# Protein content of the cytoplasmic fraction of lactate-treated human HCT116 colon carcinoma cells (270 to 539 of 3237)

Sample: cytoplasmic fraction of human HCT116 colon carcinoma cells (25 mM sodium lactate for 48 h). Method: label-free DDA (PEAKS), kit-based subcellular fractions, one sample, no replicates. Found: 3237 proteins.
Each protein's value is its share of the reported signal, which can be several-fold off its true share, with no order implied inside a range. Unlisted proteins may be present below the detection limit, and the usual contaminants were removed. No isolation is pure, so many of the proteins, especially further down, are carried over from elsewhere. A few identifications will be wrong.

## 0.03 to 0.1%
Symbol	Annotated in
AARS1	cytoplasm and nucleus
ACADVL	mitochondrion
ACAT2	cytoplasm and cytosol
ACIN1	nucleus and nucleoplasm
ACTR1A	cytoplasm and cytoskeleton
ACTR3	cytoplasm and cytoskeleton
ADH5	cytoplasm
AHNAK	nucleus
AIMP1	nucleus and cytoplasm
AKR1A1	cytoplasm and cytosol
ALDH18A1	mitochondrion
ALDH1A3	cytoplasm
ALDH1B1	mitochondrion
ALDH2	mitochondrion
ALDH7A1	cytoplasm and cytosol
ALYREF	nucleus and cytoplasm
ANP32A	nucleus and cytoplasm
ANP32E	cytoplasm and nucleus
ANXA3	
APEH	cytoplasm
APEX1	nucleus and nucleolus
APRT	cytoplasm
BCCIP	nucleus and cytoplasm
BCLAF1	cytoplasm and nucleus
BLVRB	cytoplasm
CALU	endoplasmic reticulum and Golgi
CAPG	nucleus and cytoplasm
CAPN2	cytoplasm and cell membrane
CAPZA1	cytoplasm and cytoskeleton
CAPZB	cytoplasm and cytoskeleton
CBX1	nucleus
CD44	cell membrane and cell projection
CDC37	cytoplasm
CHD4	nucleus and cytoplasm
CHORDC1	
CLTA	cytoplasmic vesicle membrane and membrane
CNDP2	cytoplasm
COPB1	cytoplasm and Golgi
COPB2	cytoplasm and cytosol
COTL1	cytoplasm and cytoskeleton
CSNK2A1	nucleus
CTSB	lysosome and melanosome
CTSD	lysosome and melanosome
DARS1	cytoplasm and cytosol
DBI	endoplasmic reticulum and Golgi
DDT	cytoplasm
DDX1	nucleus and cytoplasm
DDX17	nucleus and nucleolus
DDX21	nucleus and nucleolus
DDX39B	nucleus and cytoplasm
DDX3X	cell membrane and nucleus
DDX46	nucleus and cajal body
DHX15	nucleus and nucleolus
DLAT	mitochondrion
DLD	mitochondrion and nucleus
DLST	mitochondrion and nucleus
DNAJA1	membrane and cytoplasm
DNAJA2	membrane
DPYSL2	cytoplasm and cytosol
DYNC1H1	cytoplasm and cytoskeleton
EFTUD2	nucleus
EIF2S1	cytoplasm and stress granule
EIF2S2	cytoplasm and cytosol
EIF3C	cytoplasm
EIF3D	cytoplasm
EIF3E	cytoplasm and nucleus
EIF3F	cytoplasm
EIF3G	cytoplasm and nucleus
EIF3I	cytoplasm
EIF3L	cytoplasm
EIF4A3	nucleus and cytoplasm
EIF4B	
EIF4G1	cytoplasm and nucleus
EIF6	cytoplasm and nucleus
ELOB	nucleus
EPPK1	cytoplasm and cytoskeleton
ERH	nucleus
ERO1A	endoplasmic reticulum and Golgi
ERP29	endoplasmic reticulum and melanosome
ETFA	mitochondrion
EWSR1	nucleus and cytoplasm
FARSB	cytoplasm
FBL	nucleus and nucleolus
FBXO2	cytoplasm and microsome membrane
FEN1	nucleus and nucleolus
FH	mitochondrion and cytoplasm
FKBP1A	cytoplasm and cytosol
FKBP5	cytoplasm and nucleus
GCN1	cytoplasm
GDI2	cytoplasm and membrane
GLOD4	mitochondrion
GMPS	cytoplasm and cytosol
GOT2	mitochondrion and cell membrane
GRHPR	
GSTO1	cytoplasm and cytosol
GTF2I	cytoplasm and nucleus
HADHA	mitochondrion
HADHB	mitochondrion and endoplasmic reticulum
HDGF	nucleus and cytoplasm
HEXB	lysosome and cytoplasmic vesicle
HINT1	cytoplasm and nucleus
HNRNPA1	nucleus and cytoplasm
HNRNPA3	nucleus
HNRNPC	nucleus
HNRNPR	nucleus and microsome
HNRNPUL1	nucleus
HP1BP3	nucleus and chromosome
HSD17B10	mitochondrion
IARS2	mitochondrion
IDH1	cytoplasm and cytosol
ILF2	nucleus and nucleolus
IPO5	cytoplasm and nucleus
ISYNA1	cytoplasm
ITPRID2	cytoplasm
KARS1	cytoplasm and cytosol
KHDRBS1	nucleus and cytoplasm
KIF5B	cytoplasm and cytoskeleton
LASP1	cytoplasm and cell cortex
LGALS3	cytoplasm and nucleus
LGALS3BP	secreted and extracellular space
LONP1	mitochondrion
LRRC47	
MAGEB2	
MARS1	cytoplasm and cytosol
MAT2B	
MATR3	nucleus
MCM2	nucleus and chromosome
MCM3	nucleus and chromosome
MCM4	nucleus and chromosome
MCM5	nucleus and chromosome
MCM6	nucleus and chromosome
MCM7	nucleus and chromosome
ME1	cytoplasm
MSN	cell membrane and cytoplasm
MTHFD1	cytoplasm
MTPN	cytoplasm and nucleus
MVP	cytoplasm and nucleus
MYL6	
NAMPT	nucleus and cytoplasm
NAP1L4	nucleus and cytoplasm
NARS1	cytoplasm
NDRG1	cytoplasm and cytosol
NIPSNAP1	mitochondrion
NOLC1	nucleus and nucleolus
NONO	nucleus and nucleolus
NPM3	nucleus and nucleolus
NQO1	cytoplasm and cytosol
NUDC	cytoplasm and cytoskeleton
NUMA1	nucleus and nucleoplasm
NUTF2	cytoplasm and cytosol
OAT	mitochondrion
PAFAH1B3	cytoplasm
PAPSS1	
PARP1	chromosome and nucleus
PCBP1	nucleus and cytoplasm
PCBP2	nucleus and cytoplasm
PDCD6IP	cytoplasm and cytosol
PDHA1	mitochondrion
PFKP	cytoplasm
PGM1	cytoplasm
PHGDH	
PNP	cytoplasm
PPIB	virion and endoplasmic reticulum
PPM1G	cytoplasm and membrane
PRDX4	cytoplasm and endoplasmic reticulum
PRMT5	cytoplasm and nucleus
PRPF19	nucleus and nucleoplasm
PSAP	lysosome and secreted
PSMA2	cytoplasm and nucleus
PSMA4	cytoplasm and nucleus
PSMA6	cytoplasm and nucleus
PSMB1	cytoplasm and nucleus
PSMB2	cytoplasm and nucleus
PSMB5	cytoplasm and nucleus
PSMB6	cytoplasm and nucleus
PSMB7	cytoplasm and nucleus
PSMC4	cytoplasm and nucleus
PSMC5	cytoplasm and nucleus
PSMC6	cytoplasm and nucleus
PSMD11	nucleus and cytoplasm
PSMD13	
PSMD3	
PSMD4	
PSMD6	
PSMD7	
PSME1	
PTK7	membrane and cell junction
PUF60	nucleus
QARS1	cytoplasm and cytosol
RAD23B	nucleus and cytoplasm
RANBP2	nucleus and nuclear pore complex
RANGAP1	cytoplasm and nucleus
RBBP7	nucleus
RNH1	cytoplasm and nucleus
RNPEP	secreted
RPL11	nucleus and nucleolus
RPL14	cytoplasm
RPL15	cytoplasm
RPL18A	cytoplasm
RPL21	cytoplasm and cytosol
RPL26	cytoplasm
RPL28	cytoplasm
RPL29	cytoplasm
RPL30	cytoplasm
RPL31	cytoplasm
RPL32	cytoplasm
RPL34	cytoplasm and cytosol
RPL35A	cytoplasm
RPL36	cytoplasm and cytosol
RPL38	cytoplasm
RPS10	cytoplasm and nucleus
RPS15A	cytoplasm and nucleus
RPS20	cytoplasm
RPS21	cytoplasm and cytosol
RPS23	cytoplasm and cytosol
RPS24	cytoplasm and nucleus
RPS25	cytoplasm
RPS27A	cytoplasm and nucleus
RPS28	cytoplasm and cytosol
RSL1D1	nucleus and nucleolus
RUVBL1	nucleus and nucleoplasm
RUVBL2	nucleus and nucleoplasm
S100A4	secreted and nucleus
SART3	nucleus and nucleoplasm
SF3A1	nucleus
SF3A3	nucleus
SF3B3	nucleus
SKP1	
SND1	cytoplasm and nucleus
SNRNP70	nucleus and nucleoplasm
SNRPB	cytoplasm and cytosol
SNRPD1	cytoplasm and cytosol
SNRPD3	cytoplasm and cytosol
SNRPF	cytoplasm and cytosol
SNRPN	nucleus
SNU13	nucleus and nucleolus
SOD2	mitochondrion
SORD	mitochondrion and cell projection
SRRT	nucleus and nucleoplasm
SRSF2	nucleus and nucleoplasm
SRSF3	nucleus and cytoplasm
SRSF7	nucleus and cytoplasm
STRAP	cytoplasm and nucleus
SUMO2	nucleus and pml body
TFRC	cell membrane and melanosome
THRAP3	nucleus and nucleoplasm
TNPO1	cytoplasm and nucleus
TOP1	nucleus and nucleolus
TPM3	cytoplasm and cytoskeleton
TPM4	cytoplasm and cytoskeleton
TPR	nucleus and nuclear pore complex
TPT1	cytoplasm
TRA2B	nucleus
TRAP1	mitochondrion
TRIM25	cytoplasm and stress granule
TRIM72	cell membrane and sarcolemma
TTLL12	cytoplasm and midbody
TUBB3	cytoplasm and cytoskeleton
TXNL1	cytoplasm and nucleus
U2AF1	nucleus
UBA2	cytoplasm and nucleus
UBE2I	nucleus and cytoplasm
UBE2L3	nucleus and cytoplasm
UGDH	
USO1	cytoplasm and cytosol
USP7	nucleus and cytoplasm
XPNPEP1	cytoplasm and cytosol
XPO1	cytoplasm and nucleus
YARS1	cytoplasm and nucleus
YWHAG	cytoplasm and cytosol